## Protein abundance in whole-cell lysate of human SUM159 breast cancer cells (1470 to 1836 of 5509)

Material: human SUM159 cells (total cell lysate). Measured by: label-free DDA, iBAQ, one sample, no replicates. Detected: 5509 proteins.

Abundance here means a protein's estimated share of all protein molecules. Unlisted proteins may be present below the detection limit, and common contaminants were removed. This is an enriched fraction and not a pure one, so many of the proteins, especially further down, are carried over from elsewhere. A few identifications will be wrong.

symbol	name	abundance (ppm)
SSR3	Translocon-associated protein subunit gamma	79
AKR1C3	Aldo-keto reductase family 1 member C3	79
CELF1	CUGBP Elav-like family member 1	78
NRAS	GTPase NRas	78
CCDC25	Coiled-coil domain-containing protein 25	78
CHD4	Chromodomain-helicase-DNA-binding protein 4	78
SAMM50	Sorting and assembly machinery component 50 homolog	78
TCERG1	Transcription elongation regulator 1	78
NHP2	H/ACA ribonucleoprotein complex subunit 2	78
STAT3	Signal transducer and activator of transcription 3	78
PPP1R14B	Protein phosphatase 1 regulatory subunit 14B	78
PEPD	Xaa-Pro dipeptidase	78
PTTG2/PTTG1	Securin-2	78
BUD31	Protein BUD31 homolog	78
ZPR1	Zinc finger protein ZPR1	78
DNAJC9	DnaJ homolog subfamily C member 9	78
IST1	IST1 homolog	78
GGH	Gamma-glutamyl hydrolase	77
DTD1	D-aminoacyl-tRNA deacylase 1	77
EXOSC2	Exosome complex component RRP4	77
CLPTM1	Putative lipid scramblase CLPTM1	77
CTNNBL1	Beta-catenin-like protein 1	77
OXSR1	Serine/threonine-protein kinase OSR1	77
NOSIP	Nitric oxide synthase-interacting protein	77
USP10	Ubiquitin carboxyl-terminal hydrolase 10	77
TPR	Nucleoprotein TPR	77
CCNB1	G2/mitotic-specific cyclin-B1	77
SEC23B	Protein transport protein Sec23B	77
DFFA	DNA fragmentation factor subunit alpha	77
IRX2	Iroquois-class homeodomain protein IRX-2	77
NOL7	U3 small nucleolar RNA-associated protein NOL7	77
PELO	Protein pelota homolog	77
IER3IP1	Immediate early response 3-interacting protein 1	77
NUFIP2	FMR1-interacting protein NUFIP2	77
LYPLA1	Acyl-protein thioesterase 1	77
POLDIP2	Polymerase delta-interacting protein 2	77
SMNDC1	Survival of motor neuron-related-splicing factor 30	77
RANBP3	Ran-binding protein 3	76
ARF5	ADP-ribosylation factor 5	76
FAM3C	Protein FAM3C	76
TWF2	Twinfilin-2	76
TCEA1	Transcription elongation factor A protein 1	76
NHERF1	Na(+)/H(+) exchange regulatory cofactor NHE-RF1	76
PPP3CA	Protein phosphatase 3 catalytic subunit alpha	76
METAP1	Methionine aminopeptidase 1	76
MAN2C1	Alpha-mannosidase 2C1	76
EIF2AK2	Interferon-induced, double-stranded RNA-activated protein kinase	76
RDX	Radixin	76
CISD2	CDGSH iron-sulfur domain-containing protein 2	76
STAU1	Double-stranded RNA-binding protein Staufen homolog 1	76
CD99	CD99 antigen	75
UQCRH/UQCRHL	Cytochrome b-c1 complex subunit 6, mitochondrial	75
LSM4	U6 snRNA-associated Sm-like protein LSm4	75
UFD1	Ubiquitin recognition factor in ER-associated degradation protein 1	75
PURB	Transcriptional regulator protein Pur-beta	75
ERLIN2	Erlin-2	75
DIPK2A	Divergent protein kinase domain 2A	75
RSU1	Ras suppressor protein 1	75
XPNPEP1	Xaa-Pro aminopeptidase 1	75
GFM1	Elongation factor G, mitochondrial	75
WDR5	WD repeat-containing protein 5	74
LYAR	Cell growth-regulating nucleolar protein	74
VPS16	Vacuolar protein sorting-associated protein 16 homolog	74
UBE2E1	Ubiquitin-conjugating enzyme E2 E1	74
SMN1	Survival motor neuron protein	74
CZIB	CXXC motif containing zinc binding protein	74
CACNG6	Voltage-dependent calcium channel gamma-6 subunit	74
QDPR	Dihydropteridine reductase	74
PSMG3	Proteasome assembly chaperone 3	74
ABHD14B	Putative protein-lysine deacylase ABHD14B	74
SMC1A	Structural maintenance of chromosomes protein 1A	74
ECI2	Enoyl-CoA delta isomerase 2	74
CRK	Adapter molecule crk	74
PDLIM4	PDZ and LIM domain protein 4	74
NUCKS1	Nuclear ubiquitous casein and cyclin-dependent kinase substrate 1	74
DRG2	Developmentally-regulated GTP-binding protein 2	73
PRPF6	Pre-mRNA-processing factor 6	73
UAP1	UDP-N-acetylhexosamine pyrophosphorylase	73
PDCD10	Programmed cell death protein 10	73
UFC1	Ubiquitin-fold modifier-conjugating enzyme 1	73
STAT1	Signal transducer and activator of transcription 1-alpha/beta	73
ERLIN1	Erlin-1	73
CLINT1	Clathrin interactor 1	73
BPNT1	3'(2'),5'-bisphosphate nucleotidase 1	73
SACM1L	Phosphatidylinositol-3-phosphatase SAC1	73
AP2A2	AP-2 complex subunit alpha-2	73
RRP9	U3 small nucleolar RNA-interacting protein 2	72
MRPL22	Large ribosomal subunit protein uL22m	72
PC	Pyruvate carboxylase, mitochondrial	72
CHMP4B	Charged multivesicular body protein 4b	72
NUCB1	Nucleobindin-1	72
XPO5	Exportin-5	72
XPO7	Exportin-7	72
USP5	Ubiquitin carboxyl-terminal hydrolase 5	72
JPT2	Jupiter microtubule associated homolog 2	72
POLE4	DNA polymerase epsilon subunit 4	72
HM13	Signal peptide peptidase	71
ADAR	Double-stranded RNA-specific adenosine deaminase	71
CDC5L	Cell division cycle 5-like protein	71
PSME3IP1	PSME3-interacting protein	71
IL18R1	Interleukin-18 receptor 1	71
IK	Protein Red	71
FUNDC2	FUN14 domain-containing protein 2	71
LETM1	Mitochondrial proton/calcium exchanger protein	71
CASP8	Caspase-8	71
SLC25A13	Electrogenic aspartate/glutamate antiporter SLC25A13, mitochondrial	71
AP3S1	AP-3 complex subunit sigma-1	71
TMED5	Transmembrane emp24 domain-containing protein 5	71
CTSC	Dipeptidyl peptidase 1	71
HSPBP1	Hsp70-binding protein 1	71
NDUFB1	NADH dehydrogenase [ubiquinone] 1 beta subcomplex subunit 1	71
EIF4A2	Eukaryotic initiation factor 4A-II	70
BRD10	Uncharacterized bromodomain-containing protein 10	70
PGM3	Phosphoacetylglucosamine mutase	70
MIX23	Protein MIX23	70
CSK	Tyrosine-protein kinase CSK	70
AP3M1	AP-3 complex subunit mu-1	70
UBE2R2	Ubiquitin-conjugating enzyme E2 R2	70
GNAI3	Guanine nucleotide-binding protein G(i) subunit alpha-3	70
CIAO1	Probable cytosolic iron-sulfur protein assembly protein CIAO1	70
NOMO1	BOS complex subunit NOMO1	69
SLC16A3	Monocarboxylate transporter 4	69
MTX2	Metaxin-2	69
PTPA	Serine/threonine-protein phosphatase 2A activator	69
PSMF1	Proteasome inhibitor PI31 subunit	69
AGK	Acylglycerol kinase, mitochondrial	69
GABARAP/GABARAPL1	Gamma-aminobutyric acid receptor-associated protein	69
LACTB2	Endoribonuclease LACTB2	69
UFL1	E3 UFM1-protein ligase 1	69
PWP1	Periodic tryptophan protein 1 homolog	69
POTEE/POTEF	POTE ankyrin domain family member E	69
OGDH	2-oxoglutarate dehydrogenase complex component E1	69
MMS19	MMS19 nucleotide excision repair protein homolog	69
TIMP1	Metalloproteinase inhibitor 1	69
SNX6	Sorting nexin-6	68
TPP2	Tripeptidyl-peptidase 2	68
SPCS3	Signal peptidase complex subunit 3	68
VAMP7	Vesicle-associated membrane protein 7	68
RPL36A	Large ribosomal subunit protein eL42	68
MRPL33	Large ribosomal subunit protein bL33m	68
MAK16	Protein MAK16 homolog	68
KTN1	Kinectin	68
SCPEP1	Retinoid-inducible serine carboxypeptidase	68
NMT1	Glycylpeptide N-tetradecanoyltransferase 1	68
SDHD	Succinate dehydrogenase [ubiquinone] cytochrome b small subunit, mitochondrial	68
RTN4	Reticulon-4	68
STK24	Serine/threonine-protein kinase 24	68
TSR1	Pre-rRNA-processing protein TSR1 homolog	68
KPNA6	Importin subunit alpha-7	68
RRBP1	Ribosome-binding protein 1	68
NSF	Vesicle-fusing ATPase	68
IKBIP	Inhibitor of nuclear factor kappa-B kinase-interacting protein	68
UBA6	Ubiquitin-like modifier-activating enzyme 6	67
GMFG	Glia maturation factor gamma	67
STAM	Signal transducing adapter molecule 1	67
POLR2I	DNA-directed RNA polymerase II subunit RPB9	67
MRPL41	Large ribosomal subunit protein mL41	67
SIGMAR1	Sigma non-opioid intracellular receptor 1	67
BCAT2	Branched-chain-amino-acid aminotransferase, mitochondrial	67
DTX3L	E3 ubiquitin-protein ligase DTX3L	67
MORF4L1	Mortality factor 4-like protein 1	66
WDR36	WD repeat-containing protein 36	66
RAB9A	Ras-related protein Rab-9A	66
YKT6	Synaptobrevin homolog YKT6	66
MRPL50	Large ribosomal subunit protein mL50	66
ACAT2	Acetyl-CoA acetyltransferase, cytosolic	66
MRPL15	Large ribosomal subunit protein uL15m	66
TOMM40L	Mitochondrial import receptor subunit TOM40B	66
AKR1C1	Aldo-keto reductase family 1 member C1	66
PEA15	Astrocytic phosphoprotein PEA-15	66
GSS	Glutathione synthetase	66
MRPS15	Small ribosomal subunit protein uS15m	66
LBR	Delta(14)-sterol reductase LBR	65
DRAP1	Dr1-associated corepressor	65
PMM2	Phosphomannomutase 2	65
RAC2	Ras-related C3 botulinum toxin substrate 2	65
TSFM	Elongation factor Ts, mitochondrial	65
ATP6V1C1	V-type proton ATPase subunit C 1	65
ATXN10	Ataxin-10	65
FMR1	Fragile X messenger ribonucleoprotein 1	65
DNPEP	Aspartyl aminopeptidase	65
APEH	Acylamino-acid-releasing enzyme	65
PIGT	GPI-anchor transamidase component PIGT	65
SLC29A1	Equilibrative nucleoside transporter 1	65
NOC3L	Nucleolar complex protein 3 homolog	65
RPL37	Large ribosomal subunit protein eL37	64
DCTN1	Dynactin subunit 1	64
GNA11	Guanine nucleotide-binding protein subunit alpha-11	64
CD109	CD109 antigen	64
S100A3	Protein S100-A3	64
HIKESHI	Protein Hikeshi	64
ALDH3A2	Aldehyde dehydrogenase family 3 member A2	64
GNAS	Guanine nucleotide-binding protein G(s) subunit alpha isoforms short	64
SEC24C	Protein transport protein Sec24C	64
TCOF1	Treacle protein	64
EEA1	Early endosome antigen 1	64
FTSJ3	pre-rRNA 2'-O-ribose RNA methyltransferase FTSJ3	64
PAIP1	Polyadenylate-binding protein-interacting protein 1	64
IDH3G	Isocitrate dehydrogenase [NAD] subunit gamma, mitochondrial	64
RAP1GDS1	Rap1 GTPase-GDP dissociation stimulator 1	64
ZC3H15	Zinc finger CCCH domain-containing protein 15	64
TSNAX	Translin-associated protein X	63
PLRG1	Pleiotropic regulator 1	63
PDCD11	Protein RRP5 homolog	63
CTNND1	Catenin delta-1	63
SCAMP4	Secretory carrier-associated membrane protein 4	63
RAVER1	Ribonucleoprotein PTB-binding 1	63
PEF1	Peflin	63
ADISSP	Adipose-secreted signaling protein	63
SUCLA2	Succinate--CoA ligase [ADP-forming] subunit beta, mitochondrial	63
EIF2B3	Translation initiation factor eIF2B subunit gamma	63
EIF2B4	Translation initiation factor eIF2B subunit delta	63
NIPSNAP3A	Protein NipSnap homolog 3A	63
GFUS	GDP-L-fucose synthase	63
SMAP	Small acidic protein	63
NT5DC1	5'-nucleotidase domain-containing protein 1	63
CSTF2	Cleavage stimulation factor subunit 2	63
UBE2G2	Ubiquitin-conjugating enzyme E2 G2	63
TXLNA	Alpha-taxilin	63
NUP85	Nuclear pore complex protein Nup85	63
CSNK2A2	Casein kinase II subunit alpha'	62
PITRM1	Presequence protease, mitochondrial	62
TIPRL	TIP41-like protein	62
NPLOC4	Nuclear protein localization protein 4 homolog	62
MRPL45	Large ribosomal subunit protein mL45	62
EHD2	EH domain-containing protein 2	62
RPS6KA1	Ribosomal protein S6 kinase alpha-1	62
USP9X	Ubiquitin carboxyl-terminal hydrolase 9X	62
SEPHS1	Selenide, water dikinase 1	62
OPA1	Dynamin-like GTPase OPA1, mitochondrial	62
MRPL53	Large ribosomal subunit protein mL53	62
BASP1	Brain acid soluble protein 1	62
RBM28	RNA-binding protein 28	61
TBL3	Transducin beta-like protein 3	61
PPP6C	Serine/threonine-protein phosphatase 6 catalytic subunit	61
NXN	Nucleoredoxin	61
IDE	Insulin-degrading enzyme	61
UTP15	U3 small nucleolar RNA-associated protein 15 homolog	61
ASPH	Aspartyl/asparaginyl beta-hydroxylase	61
OXA1L	Mitochondrial inner membrane protein OXA1L	61
DPP3	Dipeptidyl peptidase 3	61
AHCYL1/AHCYL2	S-adenosylhomocysteine hydrolase-like protein 1	61
ATP6V0D1	V-type proton ATPase subunit d 1	61
MRPS17	Small ribosomal subunit protein uS17m	61
CAST	Calpastatin	61
MCCC2	Methylcrotonoyl-CoA carboxylase beta chain, mitochondrial	61
SRP19	Signal recognition particle 19 kDa protein	61
CLPP	ATP-dependent Clp protease proteolytic subunit, mitochondrial	60
ARL8B	ADP-ribosylation factor-like protein 8B	60
RCL1	RNA 3'-terminal phosphate cyclase-like protein	60
MRPL16	Large ribosomal subunit protein uL16m	60
NUDCD1	NudC domain-containing protein 1	60
THYN1	Thymocyte nuclear protein 1	60
PNN	Pinin	60
NDUFS6	NADH dehydrogenase [ubiquinone] iron-sulfur protein 6, mitochondrial	60
BLMH	Bleomycin hydrolase	60
RAP1A	Ras-related protein Rap-1A	60
NCAPD2	Condensin complex subunit 1	60
SART1	U4/U6.U5 tri-snRNP-associated protein 1	60
CREB1	Cyclic AMP-responsive element-binding protein 1	60
AP3D1	AP-3 complex subunit delta-1	60
VPS25	Vacuolar protein-sorting-associated protein 25	60
NLE1	Notchless protein homolog 1	59
OCIAD1	OCIA domain-containing protein 1	59
PPP1CC	Serine/threonine-protein phosphatase PP1-gamma catalytic subunit	59
WDR3	WD repeat-containing protein 3	59
DHCR24	Delta(24)-sterol reductase	59
NUDT2	Bis(5'-nucleosyl)-tetraphosphatase [asymmetrical]	59
ZNF706	Zinc finger protein 706	59
CMSS1	Protein CMSS1	59
CIRBP	Cold-inducible RNA-binding protein	59
TGFBI	Transforming growth factor-beta-induced protein ig-h3	59
GABARAPL2	Gamma-aminobutyric acid receptor-associated protein-like 2	59
MRPL1	Large ribosomal subunit protein uL1m	59
CWC27	Spliceosome-associated protein CWC27 homolog	59
HIBADH	3-hydroxyisobutyrate dehydrogenase, mitochondrial	59
DECR1	2,4-dienoyl-CoA reductase [(3E)-enoyl-CoA-producing], mitochondrial	59
TBRG4	FAST kinase domain-containing protein 4	59
LSM7	U6 snRNA-associated Sm-like protein LSm7	58
HK2	Hexokinase-2	58
MRPS27	Small ribosomal subunit protein mS27	58
OGFOD1	Prolyl 3-hydroxylase OGFOD1	58
DDX42	ATP-dependent RNA helicase DDX42	58
GNG5	Guanine nucleotide-binding protein G(I)/G(S)/G(O) subunit gamma-5	58
LAMTOR4	Ragulator complex protein LAMTOR4	58
NUP35	Nucleoporin NUP35	58
SH3PXD2A	SH3 and PX domain-containing protein 2A	58
ACAD9	Complex I assembly factor ACAD9, mitochondrial	58
SART3	Spliceosome associated factor 3, U4/U6 recycling protein	58
LZIC	Protein LZIC	58
WBP2	WW domain-binding protein 2	58
DHFR/DHFR2	Dihydrofolate reductase	58
WDR18	WD repeat-containing protein 18	58
MPST	3-mercaptopyruvate sulfurtransferase	58
ADAMTS2	A disintegrin and metalloproteinase with thrombospondin motifs 2	58
THUMPD1	THUMP domain-containing protein 1	57
CSTF1	Cleavage stimulation factor subunit 1	57
OCIAD2	OCIA domain-containing protein 2	57
TMT1A	Thiol S-methyltransferase TMT1A	57
ACOT9	Acyl-coenzyme A thioesterase 9, mitochondrial	57
GEMIN5	Gem-associated protein 5	57
AK3	GTP:AMP phosphotransferase AK3, mitochondrial	57
PNPT1	Polyribonucleotide nucleotidyltransferase 1, mitochondrial	57
UBTF	Nucleolar transcription factor 1	57
ATG3	Ubiquitin-like-conjugating enzyme ATG3	57
CDC73	Parafibromin	57
GNL2	Nucleolar GTP-binding protein 2	57
VPS28	Vacuolar protein sorting-associated protein 28 homolog	57
ARGLU1	Arginine and glutamate-rich protein 1	57
BAX	Apoptosis regulator BAX	57
UBL4A	Ubiquitin-like protein 4A	57
PPP4C	Serine/threonine-protein phosphatase 4 catalytic subunit	57
ENSA	Alpha-endosulfine	56
GTF2F1	General transcription factor IIF subunit 1	56
DR1	Protein Dr1	56
CYFIP1	Cytoplasmic FMR1-interacting protein 1	56
AIP	AH receptor-interacting protein	56
IFT25	Intraflagellar transport protein 25 homolog	56
MRPS33	Small ribosomal subunit protein mS33	56
SMC2	Structural maintenance of chromosomes protein 2	56
RBM42	RNA-binding protein 42	56
NDUFS8	NADH dehydrogenase [ubiquinone] iron-sulfur protein 8, mitochondrial	56
KDELR1	ER lumen protein-retaining receptor 1	56
MRPL39	Large ribosomal subunit protein mL39	56
CAMK2D	Calcium/calmodulin-dependent protein kinase type II subunit delta	56
CFAP20	Cilia- and flagella-associated protein 20	56
ISG15	Ubiquitin-like protein ISG15	56
SLC30A7	Zinc transporter 7	56
MEMO1	Protein MEMO1	56
POLR2B	DNA-directed RNA polymerase II subunit RPB2	56
HACD2	Very-long-chain (3R)-3-hydroxyacyl-CoA dehydratase 2	56
NDUFS3	NADH dehydrogenase [ubiquinone] iron-sulfur protein 3, mitochondrial	56
CUL2	Cullin-2	56
MPP1	55 kDa erythrocyte membrane protein	56
RAB27A	Ras-related protein Rab-27A	55
NUP43	Nucleoporin Nup43	55
SEC63	Translocation protein SEC63 homolog	55
KIF2A	Kinesin-like protein KIF2A	55
MRPS30	Large ribosomal subunit protein mL65	55
CLPB	Mitochondrial disaggregase	55
TNFAIP8L3	Tumor necrosis factor alpha-induced protein 8-like protein 3	55
ITGA3	Integrin alpha-3	55
AP1S1	AP-1 complex subunit sigma-1A	55
GRWD1	Glutamate-rich WD repeat-containing protein 1	55
RTN1	Reticulon-1	55
VAMP8	Vesicle-associated membrane protein 8	55
OSGEP	tRNA N6-adenosine threonylcarbamoyltransferase	55
TMEM263	Transmembrane protein 263	54
PSMB9	Proteasome subunit beta type-9	54
BMS1	Ribosome biogenesis protein BMS1 homolog	54
PPP3R1	Calcineurin subunit B type 1	54
TMX2	Thioredoxin-related transmembrane protein 2	54
PSIP1	PC4 and SFRS1-interacting protein	54
DARS2	Aspartate--tRNA ligase, mitochondrial	54
MRPS16	Small ribosomal subunit protein bS16m	54
MRPL44	Large ribosomal subunit protein mL44	54
PXN	Paxillin	54
MPZL1	Myelin protein zero-like protein 1	54
UBLCP1	Ubiquitin-like domain-containing CTD phosphatase 1	54
PRPF40A	Pre-mRNA-processing factor 40 homolog A	54
NDUFB9	NADH dehydrogenase [ubiquinone] 1 beta subcomplex subunit 9	54
SPRYD4	SPRY domain-containing protein 4	54
SEC23IP	SEC23-interacting protein	54
HACD3	Very-long-chain (3R)-3-hydroxyacyl-CoA dehydratase 3	54
ABHD10	Palmitoyl-protein thioesterase ABHD10, mitochondrial	54
PCLAF	PCNA-associated factor	53
RALA	Ras-related protein Ral-A	53